Cer 18:1;O2/17:1

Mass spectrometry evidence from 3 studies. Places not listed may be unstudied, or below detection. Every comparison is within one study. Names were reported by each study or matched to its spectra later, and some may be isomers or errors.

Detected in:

* cecum (Mus musculus with Bacteroides thetaiotaomicron)	1 study
* cerebral cortex (Mus musculus)	1 study
* feces (microbial community with Homo sapiens)	1 study

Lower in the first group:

* SPT knockout B. thetaiotaomicron vs wild-type B. thetaiotaomicron colonization, in caecal samples of germ-free C57BL/6 mice colonized with Bacteroides thetaiotaomicron: 120× (n=6)
* spt deletion vs wild type, in Bacteroides thetaiotaomicron VPI-5482 cultures grown in minimal medium with lactose: 560× (n=3)